Phf14 (PHD finger protein 14) in Mus musculus

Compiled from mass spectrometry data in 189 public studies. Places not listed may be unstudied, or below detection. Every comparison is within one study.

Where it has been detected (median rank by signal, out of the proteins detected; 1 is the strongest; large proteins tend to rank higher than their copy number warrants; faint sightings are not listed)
* tail tendon: no. 630 of 2300 (1 study)
* cortical neurons (Mus musculus with West Nile virus): no. 1400 of 4800 (1 study)
* posterior presomitic mesoderm: no. 2200 of 7400 (1 study)
* late 2-cell embryo: no. 1900 of 5200 (2 studies, 1300 to 2400)
* cancer-associated fibroblasts: no. 2000 of 5500 (1 study)
* anterior presomitic mesoderm: no. 2400 of 7500 (1 study)
* forebrain excitatory neurons: no. 1900 of 4700 (1 study)
* activated CD4+ T cells: no. 1900 of 4600 (2 studies, 1500 to 2300)
* somites: no. 2500 of 7500 (1 study)
* cortical neurons: no. 2200 of 5500 (5 studies, 1500 to 2400)
* blastocyst: no. 2100 of 5100 (2 studies, 1600 to 2600)
* late 1-cell embryo: no. 2200 of 5200 (2 studies, 1400 to 2900)
* E0771 cells: no. 2400 of 6000 (1 study)
* blood progenitor cells: no. 2800 of 8300 (1 study)
* hepatoma cells: no. 2900 of 8600 (1 study)
* B cells: no. 2400 of 6000 (3 studies, 2400 to 3400)
* B16-F10 cells: no. 2700 of 7400 (1 study)
* naive CD4+ T cells: no. 2100 of 4200 (2 studies, 1500 to 2700)
* colon epithelium (Mus musculus with Citrobacter rodentium): no. 2700 of 6300 (1 study)
* naive CD8+ T cells: no. 2300 of 4700 (2 studies, 1900 to 2700)
* ML-1 cells: no. 2800 of 7000 (1 study)
* MII oocytes: no. 2500 of 5200 (2 studies, 1700 to 3200)
* induced regulatory T cells: no. 2100 of 3800 (1 study)
* neocortex: no. 2500 of 5100 (1 study)
* T cells: no. 2800 of 6100 (3 studies, 2200 to 4200)
* bone marrow pro/pre-B cells: no. 2300 of 4200 (1 study)
* MH22a cells: no. 2800 of 6300 (1 study)
* lymph node T cells: no. 3000 of 7000 (1 study)
* retina: no. 3100 of 7300 (3 studies, 2300 to 3400)
* spleen B cells: no. 2800 of 5900 (2 studies, 2600 to 3100)
* Th2 cells: no. 3200 of 7200 (2 studies, 2800 to 3500)
* Neuro-2a cells: no. 3200 of 7200 (2 studies)
* preMegE bone marrow progenitors: no. 2500 of 4200 (1 study)
* J774A.1 cells: no. 2900 of 5900 (1 study)
* CD4+ T cells: no. 3200 of 7100 (7 studies, 1800 to 4400)
* striatum: no. 3400 of 7700 (2 studies, 3300 to 3500)
* embryonic stem cells: no. 3100 of 6400 (11 studies, middle half 2500 to 4200)
* hippocampal neurons: no. 3400 of 7300 (2 studies, 2800 to 4000)
* fibroblasts: no. 3600 of 7900 (1 study)
* neural retina: no. 3200 of 6200 (2 studies)
* bone marrow inflammatory monocytes: no. 3300 of 6700 (1 study)
* cytotoxic T cells: no. 3400 of 6800 (3 studies, 3200 to 4100)
* skin fibroblasts: no. 3000 of 5400 (1 study)
* embryo: no. 3000 of 5400 (2 studies, 2300 to 3700)
* colon epithelial cells: no. 3600 of 7300 (2 studies, 3400 to 3700)
* thymus: no. 3700 of 7900 (2 studies, 2700 to 4700)
* Th17 cells: no. 3300 of 6000 (1 study)
* primary neurons: no. 4100 of 9200 (1 study)
* pancreatic epithelial cells: no. 3100 of 5400 (1 study)
* mIMCD-3 cells: no. 3100 of 5100 (2 studies, 2400 to 3700)
* mast cells: no. 3500 of 6600 (1 study)
* preCFU-E bone marrow progenitors: no. 2900 of 4400 (1 study)
* NIH-3T3 cells: no. 3600 of 6800 (2 studies, 3200 to 4100)
* embryo head: no. 3800 of 7400 (1 study)
* immortalized bone marrow-derived macrophages: no. 3300 of 5700 (2 studies, 3000 to 3700)
* kidney glomerulus: no. 4100 of 8800 (1 study)
* pluripotent stem cells: no. 3700 of 7000 (1 study)
* LLC cells: no. 3300 of 5500 (1 study)
* Hepa 1-6 cells: no. 3500 of 6100 (2 studies, 2900 to 4200)
* pancreatic cancer cells: no. 3800 of 7100 (1 study)
* embryonic fibroblasts: no. 3800 of 6800 (10 studies, middle half 3200 to 4400)
* IMG microglial cells: no. 4100 of 7700 (2 studies, 3700 to 4400)
* activated B cells: no. 4100 of 7800 (2 studies, 3700 to 4400)
* glomeruli: no. 4600 of 9700 (1 study)
* thalamus: no. 4400 of 8800 (1 study)
* pancreatic cancer organoids: no. 3300 of 5100 (1 study)
* podocytes: no. 4000 of 7400 (1 study)
* head: no. 3600 of 5800 (1 study)
* bone marrow-derived macrophages: no. 4200 of 7800 (1 study)
* intestinal epithelial cells: no. 4000 of 7300 (1 study)
* RAW264.7 cells: no. 3700 of 6200 (1 study)
* MEF cells: no. 3400 of 5100 (1 study)
* CGR8 cells: no. 3700 of 6000 (1 study)
* MutuDC cells: no. 3800 of 6400 (1 study)
* hippocampus: no. 4100 of 7300 (5 studies, 3300 to 4900)
* microglia: no. 4200 of 7400 (3 studies, 3700 to 6000)
* ovary: no. 4300 of 7900 (1 study)
* lung fibroblasts: no. 4100 of 7100 (1 study)
* muscle stem cells: no. 4100 of 6900 (1 study)
* CD8+ T cells: no. 4100 of 6900 (7 studies, 2800 to 4700)
* iKras PDAC cells: no. 3600 of 5100 (1 study)
* spermatogonia: no. 3800 of 5900 (2 studies, 3000 to 4700)
* small cell lung cancer cells: no. 3800 of 5700 (1 study)
* brain: no. 4500 of 7800 (7 studies, 2400 to 5000)
* forebrain: no. 4500 of 7600 (1 study)
* BMA3.1A7 cells: no. 3800 of 5500 (1 study)
* hematopoietic progenitor cells: no. 4200 of 6600 (1 study)
* B16 cells: no. 3900 of 5600 (1 study)
* cerebral cortex: no. 4200 of 6600 (3 studies, 3900 to 4600)
* primary myoblasts: no. 4100 of 6000 (1 study)
* femur: no. 4300 of 6200 (1 study)
* MIN6 cells: no. 5000 of 8300 (1 study)
* spinal cord macrophages: no. 5000 of 8400 (1 study)
* spleen: no. 5000 of 8300 (3 studies, 1600 to 5700)
* dorsal root ganglion: no. 5200 of 8800 (2 studies, 5200 to 5300)
* kidney tubules: no. 4500 of 6600 (1 study)
* glomerulus: no. 4900 of 7400 (2 studies, 4000 to 5800)
* round spermatids: no. 4900 of 7000 (1 study)
* testis: no. 5400 of 8600 (3 studies, 1500 to 5600)
* intestine: no. 5400 of 8000 (1 study)
* lung: no. 5900 of 9100 (2 studies, 5600 to 6100)
* liver: no. 5700 of 8500 (2 studies, 4500 to 6900)
* kidney: no. 6000 of 9400 (2 studies, 5800 to 6300)

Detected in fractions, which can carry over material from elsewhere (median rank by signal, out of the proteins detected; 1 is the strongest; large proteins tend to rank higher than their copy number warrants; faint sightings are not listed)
* embryonic fibroblasts, chromatin gradient fraction 2: no. 180 of 1900 (1 study)
* forebrain excitatory neurons, nucleus: no. 210 of 2100 (1 study)
* embryonic stem cells, mitotic chromosomes: no. 330 of 3100 (1 study)
* brain, pericentric heterochromatin: no. 420 of 2800 (1 study)
* pluripotent stem cells, chromatin: no. 990 of 5600 (1 study)
* embryonic stem cells, chromatin: no. 930 of 4200 (3 studies, 830 to 1300)
* embryonic stem cells, nucleus: no. 1100 of 4900 (2 studies, 450 to 1800)

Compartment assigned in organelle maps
* nuclear chromatin: E14TG2a cells
* chromatin: E14TG2a cells

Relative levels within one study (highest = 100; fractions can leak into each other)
* microglia 100, BV-2 cells 19, cultured microglia 11
* fractions of neural stem cells: nucleus 100, cytosol 8, whole 4

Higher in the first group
* Myc knockout vs control — splenic follicular B cells from mice, sorted and activated in culture with anti-IgM and IL-4 for 24 h — 1.5-fold (n=3)
* midostaurin (100 nM, 24 h) vs untreated — subcellular fractions of mouse Ba/F3 cells expressing FLT3-ITD in the juxtamembrane domain — 2.6-fold (n=3)
* wild-type C. rodentium-attached cells (6 dpi) vs uninfected — EpCAM+ colonic epithelial cells sorted from distal colon of C57BL/6 mice — 1.6-fold (n=3)
* CRM12 C. rodentium-attached cells (6 dpi) vs uninfected — EpCAM+ colonic epithelial cells sorted from distal colon of C57BL/6 mice — 1.6-fold (n=3)
* CYLD-deficient vs wild-type, day 4 of reprogramming — mouse embryonic fibroblasts and early iPSC colonies during reprogramming with Yamanaka factors — 1.6-fold (n=3)
* 120 h vs 0 h — mouse embryonic stem cell-derived gastruloids — 1.7-fold (n=3)
* 96 h vs 0 h — mouse embryonic stem cell-derived gastruloids — 1.9-fold (n=3)
* zygotene vs leptotene spermatocytes — sorted male germ cells from mouse testis — 1.5-fold (n=3)

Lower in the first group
* LPS + IL-4 stimulation vs naive — primary B cells from mouse lymph nodes, activated in culture — 2.2-fold (n=3)
* activated vs naive — primary B cells from mouse lymph nodes — 6.2-fold (n=3)
* 4 weeks vs 1 week of age — brain of C57BL/6J mice — 2-fold (n=9)
* CD3/CD28 stimulation for 48 h vs not stimulated, Foxk1 knockout — CD8+ T cells from wild-type mice — 1.6-fold (n=4)
* differentiated enterocyte-like state (Wnt inhibition with IWP-2) vs crypt-like state (Wnt stimulation with CHIR99021) — mini-gut organoids grown from mouse Lgr5+ intestinal stem cells in Matrigel — 1.7-fold (n=3)
* differentiated (Wnt inhibition, IWP-2) vs crypt-like (Wnt stimulation, CHIR99021) — mini-gut organoids grown in Matrigel from mouse Lgr5+ intestinal stem cells — 1.7-fold (n=3)
* 4 weeks vs 1 week of age — kidney of C57BL/6J mice — 2.7-fold (n=10)
* old (24 months) vs young (3 months) — whole lung of C57BL/6 mice — quantified only in young (n=4)
* IgE and IL-4 vs untreated — cultured primary mouse mast cells — 1.5-fold (n=4)
* IL-4 and IL-33 vs untreated — cultured primary mouse mast cells — 1.7-fold (n=4)
* IgE, IL-4 and IL-33 vs untreated — cultured primary mouse mast cells — 2.1-fold (n=4)
* ERK inhibitor (24 h) vs DMSO — primary myoblasts isolated from mouse gastrocnemius muscle and expanded in culture — 2-fold (n=3)
* imiquimod with vehicle gel vs vehicle gel only — back skin of adult mice — 1.6-fold (n=6)
* cold (5 °C) vs thermoneutral (30 °C), 3 weeks — subcutaneous white adipose tissue of male C57BL/6J mice — 1.5-fold (n=5)

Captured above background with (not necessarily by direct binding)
* HA-IKZF1 wild-type pull-down vs control cells pull-down — anti-HA pull-downs from mouse B3 pre-B cells — 46-fold (n=3)
* MECP2 BioID pull-down vs luciferase BioID control — BioID streptavidin pull-downs from cultured mouse cortical neurons — 2.4-fold (n=3)
* EdU pulse-chase (2 h) vs DMSO control with 2 h chase — streptavidin pull-downs of EdU-labelled DNA-bound proteins from murine polyomavirus-infected C57 mouse embryonic fibroblasts — 4.8-fold (n=5)
* Mta2-GFP pull-down vs untagged control pull-down — anti-GFP pull-downs from nuclear extracts of mouse E14 embryonic stem cells — quantified only in Mta2 bait (n=3, technical repeats)
* flow-sorted mitotic chromosomes vs mitotic lysate pellet — mitotic lysate pellet of metaphase-arrested mouse E14Tg2a embryonic stem cells — 7.5-fold (n=3)
* biotin-MBD2a pull-down vs control pull-down — streptavidin pull-downs from nuclear extracts of mouse embryonic stem cells — quantified only in MBD2a bait (n=3)
* BRD2 (anti-mAID) pull-down vs IgG control — anti-mAID pull-downs from nuclear extracts of mouse embryonic stem cells with endogenous BRD2-mAID-V5 — quantified only in BRD2 pull-down (n=3)

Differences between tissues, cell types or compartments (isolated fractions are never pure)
* nucleus vs whole cell input — mouse neural stem cells — 26-fold higher (n=4)
* nucleus vs cytosol — mouse neural stem cells — 12-fold higher (n=4)

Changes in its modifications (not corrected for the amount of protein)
* S273 phosphorylation (Q9D4H9): high KCl (56 mM, 5 min) vs low KCl (5.6 mM, 5 min) — cultured hippocampal neurons from mouse embryos (DIV21) — 1.6-fold higher (n=4)
* S273 phosphorylation (Q9D4H9): pilocarpine-induced status epilepticus vs mock treatment, both 4 h after, diazepam given to both — hippocampus of adult male C57BL/6N mice — 1.6-fold higher (n=4)
* S283 phosphorylation (Q9D4H9): Ybx1 shRNA knockdown vs non-targeting shRNA — mouse Ba/F3 pro-B cells expressing JAK2 V617F — 1.7-fold higher (n=4)
* S295 phosphorylation (Q9D4H9): HBSS starvation (1 h) vs fed DMEM, in ULK1-re-expressing cells — ULK1/ULK2 double knockout mouse embryonic fibroblasts — 1.5-fold higher (n=5)
* S295 phosphorylation (Q9D4H9): cisplatin (5 µM, 4 h) vs untreated — mouse embryonic stem cells grown in SILAC medium — 1.5-fold lower (n=6)
* S295 phosphorylation (Q9D4H9): etoposide (0.5 µM, 4 h) vs untreated — mouse embryonic stem cells grown in SILAC medium — 1.7-fold lower (n=2)
* S295 phosphorylation (Q9D4H9): pilocarpine-induced status epilepticus vs mock treatment, both 4 h after, diazepam given to both — hippocampus of adult male C57BL/6N mice — 1.5-fold higher (n=4)
* S295 phosphorylation (Q9D4H9): day 3 vs day 1 after plating, wild-type Erk1 — mouse NIH3T3 cell clones stably expressing human Erk1 — 2.1-fold lower (n=3)
* S523 phosphorylation (Q9D4H9): 32 °C vs 37 °C, both in 350 mOsm/l medium — quiescent primary lung fibroblasts from mice, grown to confluence in culture — 1.6-fold lower (n=2)
* S828 phosphorylation (Q9D4H9): BCNU and auranofin (2 h) vs untreated, both without insulin — 3T3-L1 adipocytes differentiated in culture from fibroblasts — 3.2-fold higher (n=4)
* S828 phosphorylation (Q9D4H9): insulin stimulation vs no insulin, both untreated — 3T3-L1 adipocytes differentiated in culture from fibroblasts — 6.7-fold higher (n=4)
* S828 phosphorylation (Q9D4H9): insulin (100 nM, 10 min) vs no insulin, in control cells — mouse 3T3-L1 adipocytes differentiated in culture — 5.7-fold higher (n=6)
* S828 phosphorylation (Q9D4H9): insulin (100 nM, 10 min) vs no insulin, in chronic insulin-treated cells — mouse 3T3-L1 adipocytes differentiated in culture — 2.9-fold higher (n=4)
* S828 phosphorylation (Q9D4H9): insulin (100 nM, 10 min) vs no insulin, in dexamethasone-treated cells — mouse 3T3-L1 adipocytes differentiated in culture — 4.8-fold higher (n=4)
* S828 phosphorylation (Q9D4H9): insulin (100 nM, 10 min) vs no insulin, in TNF-treated cells — mouse 3T3-L1 adipocytes differentiated in culture — 5.9-fold higher (n=4); this study has 3 more such comparisons
* S828 phosphorylation (Q9D4H9): JAK2 V617F vs wild-type JAK2, both untreated — mouse Ba/F3 pro-B cells expressing JAK2 — 1.6-fold lower (n=4)
* S828 phosphorylation (Q9D4H9): EPO vs untreated, wild-type JAK2 — mouse Ba/F3 pro-B cells expressing JAK2 — 1.6-fold higher (n=4)
* S828 phosphorylation (Q9D4H9): ruxolitinib and EPO vs EPO alone, wild-type JAK2 — mouse Ba/F3 pro-B cells expressing JAK2 — 4.4-fold lower (n=4)
* S828 phosphorylation (Q9D4H9): HBSS starvation (1 h) vs fed DMEM, in ULK1-re-expressing cells — ULK1/ULK2 double knockout mouse embryonic fibroblasts — 2.7-fold lower (n=5)
* S828 phosphorylation (Q9D4H9): pilocarpine-induced status epilepticus vs mock treatment, both 4 h after, diazepam given to both — hippocampus of adult male C57BL/6N mice — 2.9-fold higher (n=4)
* S828 phosphorylation (Q9D4H9): 32 °C vs 37 °C, both in 350 mOsm/l medium — quiescent primary lung fibroblasts from mice, grown to confluence in culture — 1.7-fold lower (n=2)
* S929 phosphorylation (Q9D4H9): JAK2 V617F vs wild-type JAK2, both untreated — mouse Ba/F3 pro-B cells expressing JAK2 — 1.6-fold higher (n=4)
* S929 phosphorylation (Q9D4H9): cisplatin (5 µM, 4 h) vs untreated — mouse embryonic stem cells grown in SILAC medium — 3.1-fold higher (n=6)
* S929 phosphorylation (Q9D4H9): etoposide (0.5 µM, 4 h) vs untreated — mouse embryonic stem cells grown in SILAC medium — 8.6-fold higher (n=2)
* T280 phosphorylation (Q9D4H9): Ybx1 shRNA knockdown vs non-targeting shRNA — mouse Ba/F3 pro-B cells expressing JAK2 V617F — 1.7-fold higher (n=4)
* T280 phosphorylation (Q9D4H9): etoposide (0.5 µM, 4 h) vs untreated — mouse embryonic stem cells grown in SILAC medium — 1.5-fold lower (n=2)